**Homo sapiens PARS2 – Probable proline--tRNA ligase, mitochondrial (entries 1 to 153 of 307)**

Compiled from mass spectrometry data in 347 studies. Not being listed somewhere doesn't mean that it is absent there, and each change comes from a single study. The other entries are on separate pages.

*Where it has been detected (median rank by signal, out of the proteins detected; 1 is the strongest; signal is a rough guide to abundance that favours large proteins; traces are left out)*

  NCI-H660 cells	rank 1300 of 9500 (1 study)
  occipital artery	rank 930 of 4200 (1 study)
  temporal artery	rank 1000 of 4200 (1 study)
  blastocyst	rank 1400 of 5800 (1 study)
  skin tumor	rank 1600 of 6500 (1 study)
  interventricular septum	rank 1500 of 5400 (1 study)
  CD4+ T cells	rank 2100 of 7700 (1 study)
  induced hepatocytes	rank 1800 of 5900 (1 study)
  LNCaP cells	rank 1900 of 6400 (4 studies, 1600 to 3500)
  colon goblet cells	rank 2000 of 6800 (1 study)
  2-cell embryo	rank 2000 of 6100 (1 study)
  heart left ventricle	rank 2000 of 5500 (3 studies, 1300 to 2500)
  KM12C cells	rank 2200 of 6800 (1 study)
  KYSE-270 cells	rank 2600 of 8300 (1 study)
  pancreas	rank 2300 of 6200 (1 study)
  D283 Med cells	rank 2800 of 9600 (1 study)
  pancreatic islets	rank 2400 of 6900 (1 study)
  germinal vesicle oocytes	rank 2300 of 6000 (1 study)
  oocytes	rank 1300 of 1900 (1 study)
  prostate tumor orthograft (Homo sapiens with Mus musculus)	rank 1600 of 3000 (1 study)
  H460 cells	rank 2400 of 6500 (1 study)
  KM12SM cells	rank 2500 of 6700 (1 study)
  sperm	rank 2200 of 5000 (3 studies, 1500 to 3500)
  pancreatic cancer cells	rank 2000 of 4000 (1 study)
  heart	rank 2200 of 4300 (2 studies, 1600 to 2800)
  transplanted colon organoids	rank 2300 of 4700 (1 study)
  kidney tubulointerstitium	rank 2800 of 6800 (1 study)
  glioblastoma primary cells	rank 2000 of 3200 (1 study)
  HMy2.C1R cells	rank 3100 of 7700 (1 study)
  exocrine pancreas	rank 2900 of 6700 (1 study)
  tumor	rank 2800 of 6200 (1 study)
  left ventricle	rank 2700 of 5600 (4 studies, 2500 to 2900)
  choroid plexus organoids	rank 2800 of 6300 (1 study)
  kidney	rank 2600 of 5200 (2 studies, 2200 to 3000)
  right atrium	rank 2600 of 5200 (2 studies, 2500 to 2700)
  right atrial appendage	rank 2300 of 3900 (1 study)
  LS180 cells	rank 3800 of 11000 (1 study)
  iPSC-derived macrophages	rank 3500 of 9100 (1 study)
  left atrium	rank 2700 of 5300 (1 study)
  peripheral blood leukocytes	rank 2400 of 4100 (1 study)
  SW1463 cells	rank 3500 of 8600 (1 study)
  iPSC-derived cardiomyocytes	rank 3000 of 6300 (4 studies, 2200 to 4400)
  THP-1 macrophages (Homo sapiens with Vaccinia virus)	rank 3200 of 7200 (1 study)
  kidney tubules	rank 2700 of 5000 (1 study)
  diffuse intrinsic pontine glioma cells	rank 2200 of 3300 (1 study)
  iPSC-derived neural cells	rank 3600 of 8300 (1 study)
  iPSC-derived microglia	rank 3100 of 6500 (1 study)
  prostate cancer organoids	rank 3300 of 7100 (1 study)
  adipocytes	rank 2400 of 3700 (2 studies, 1700 to 3100)
  LP-1 cells	rank 3600 of 8100 (1 study)
  BT-549 cells	rank 3300 of 7000 (1 study)
  pluripotent stem cells	rank 3000 of 5600 (1 study)
  myocardium	rank 3100 of 6000 (1 study)
  differentiated neural progenitor cells	rank 3100 of 5900 (1 study)
  THP-1 macrophages	rank 3400 of 7100 (1 study)
  pelvis bone marrow	rank 3000 of 5500 (1 study)
  retinal pigment epithelium	rank 3400 of 7100 (1 study)
  prefrontal cortex	rank 3800 of 8500 (1 study)
  kidney organoids	rank 2700 of 4200 (1 study)
  colorectal tumor	rank 4100 of 10000 (1 study)
  K029A cells	rank 3300 of 6300 (1 study)
  hippocampus	rank 2600 of 4100 (1 study)
  Huh7 cells (Homo sapiens with SARS coronavirus)	rank 3300 of 6500 (1 study)
  hepatocytes	rank 2900 of 4800 (4 studies, 2600 to 3000)
  kidney cortex	rank 3300 of 6200 (1 study)
  colon	rank 3100 of 5600 (2 studies, 2700 to 3600)
  LGG275 astrocytoma cells	rank 3000 of 5300 (1 study)
  primary hepatocytes	rank 3100 of 5400 (2 studies, 2800 to 3300)
  colon organoids	rank 3600 of 7500 (1 study)
  cerebral cortex	rank 3300 of 6100 (2 studies, 3200 to 3400)
  T-ALL cells	rank 3700 of 7500 (1 study)
  NCI-H929 cells	rank 3900 of 8500 (1 study)
  iPSC-derived endothelial cells	rank 3500 of 6700 (1 study)
  premotor cortex	rank 2600 of 3700 (1 study)
  embryoid bodies	rank 4100 of 9500 (1 study)
  vertebra bone marrow	rank 3100 of 5400 (1 study)
  MEG-01 cells	rank 3600 of 7300 (2 studies, 3000 to 4300)
  PSN1 cells	rank 4000 of 8900 (1 study)
  KM12 cells	rank 3500 of 6700 (1 study)
  MDA-MB-231 cells	rank 3800 of 7700 (7 studies, 3100 to 5500)
  HEK293T cells	rank 3700 of 7500 (12 studies, middle half 3500 to 4700)
  liver	rank 3100 of 5100 (6 studies, 1800 to 4200)
  colorectal adenoma	rank 3100 of 5200 (2 studies, 2700 to 3600)
  prostate cancer cells	rank 4000 of 8400 (2 studies, 3600 to 4300)
  iPSC-derived astrocytes	rank 3600 of 6800 (3 studies, 3300 to 4800)
  JJN-3 cells	rank 4000 of 8400 (1 study)
  induced neurons	rank 3600 of 6900 (2 studies, 3400 to 3900)
  substantia nigra	rank 3200 of 5200 (1 study)
  SU.86.86 cells	rank 4000 of 7900 (1 study)
  valve interstitial cells	rank 3900 of 7600 (1 study)
  SW620 cells	rank 3800 of 7300 (2 studies, 2900 to 4700)
  proximal tubular epithelial cells	rank 3600 of 6400 (1 study)
  HepAD38 cells	rank 3000 of 4400 (1 study)
  cortical organoids	rank 3100 of 4900 (2 studies, 3100 to 3200)
  pancreatic neuroendocrine neoplasm	rank 3800 of 7000 (1 study)
  lymphoma cell lines	rank 4300 of 9100 (1 study)
  T47D cells	rank 3800 of 6900 (1 study)
  peripheral blood AML blasts	rank 3400 of 5500 (1 study)
  RH36 cells	rank 3000 of 4300 (1 study)
  iPSC-derived cortical neurons	rank 3100 of 4600 (1 study)
  iPSC-derived neuronal cells	rank 4000 of 7600 (1 study)
  glioblastoma	rank 4200 of 8300 (2 studies, 2900 to 5400)
  temporal cortex	rank 3300 of 5300 (1 study)
  ovarian tumor	rank 3900 of 7300 (3 studies, 3700 to 4400)
  VL-17A cells	rank 3600 of 6100 (1 study)
  HepG2 cells	rank 4100 of 7800 (11 studies, middle half 3800 to 5200)
  leukemic stem/progenitor cells	rank 4100 of 7800 (1 study)
  U2OS cells	rank 4100 of 8000 (5 studies, 3300 to 5600)
  OVCAR-3 cells	rank 4300 of 8700 (2 studies, 3700 to 4900)
  DAOY cells	rank 3900 of 7000 (1 study)
  mobilized peripheral blood CD34+ cells	rank 4200 of 8300 (1 study)
  PC-3 cells	rank 4100 of 7900 (2 studies, 3500 to 4700)
  medulloblastoma	rank 4100 of 7700 (2 studies, 4000 to 4100)
  medulloblastoma tumor	rank 4200 of 8300 (1 study)
  Merkel cell carcinoma xenograft tumor (Homo sapiens with Mus musculus)	rank 4800 of 11000 (1 study)
  gastric cancer cell lines	rank 4000 of 7500 (1 study)
  iPSC-derived neurons	rank 4000 of 7500 (4 studies, 3900 to 5300)
  Calu-3 cells	rank 4000 of 7400 (2 studies, 3800 to 4200)
  granulosa cells	rank 3200 of 4600 (1 study)
  SK-MEL-28 cells	rank 4900 of 11000 (1 study)
  brain	rank 3700 of 6300 (1 study)
  cervical squamous cell carcinoma cells	rank 3800 of 6300 (1 study)
  MIA PaCa-2 cells	rank 4000 of 7000 (3 studies, 3900 to 4400)
  22Rv1 cells	rank 3800 of 6300 (2 studies, 3700 to 3900)
  VCaP cells	rank 4000 of 7100 (1 study)
  Calu-3 cells (Homo sapiens with Severe acute respiratory syndrome coronavirus 2)	rank 4100 of 7400 (3 studies, 3800 to 4400)
  CA1 region of hippocampus	rank 3500 of 5300 (1 study)
  thoracic aorta	rank 4000 of 6800 (1 study)
  HL-60 cells	rank 3600 of 5600 (2 studies, 3200 to 4000)
  K562 cells	rank 4200 of 7500 (10 studies, middle half 3600 to 4400)
  MM.1S cells	rank 4400 of 8300 (1 study)
  trophectoderm-like cells	rank 4500 of 8600 (1 study)
  GAMG cells	rank 3900 of 6600 (1 study)
  Huh7 cells (Homo sapiens with MERS coronavirus)	rank 4000 of 6900 (1 study)
  Caco-2 cells	rank 3900 of 6300 (2 studies, 2600 to 5100)
  A2780 cells	rank 4200 of 7600 (2 studies, 4200 to 4300)
  HCT116 cells	rank 4200 of 7200 (13 studies, middle half 3100 to 4500)
  Flp-In T-REx 293 cells	rank 4500 of 8300 (1 study)
  colon cancer cells	rank 3900 of 6100 (1 study)
  AML cells	rank 3800 of 6000 (3 studies, 3500 to 4400)
  HT-29 cells	rank 4700 of 9100 (3 studies, 3700 to 5000)
  OCI-Ly1 cells	rank 4400 of 7900 (1 study)
  embryonic stem cells	rank 4500 of 8100 (4 studies, 4100 to 5400)
  Huh7 cells	rank 4400 of 7900 (6 studies, 2600 to 5800)
  lung adenocarcinoma cells	rank 4200 of 7100 (2 studies, 3500 to 5000)
  HEK293T cells (Homo sapiens with Severe acute respiratory syndrome coronavirus 2)	rank 3600 of 5200 (1 study)
  COR-L24 cells	rank 4600 of 8500 (1 study)
  adrenal gland	rank 4200 of 6900 (2 studies, 3500 to 4800)
  BE(2)-C cells	rank 4400 of 7400 (1 study)
  enteroids	rank 4100 of 6300 (1 study)
  microglia	rank 4300 of 7200 (1 study)
  LS1034 cells	rank 4500 of 7900 (1 study)
  patient-derived tumoroids	rank 4200 of 6600 (1 study)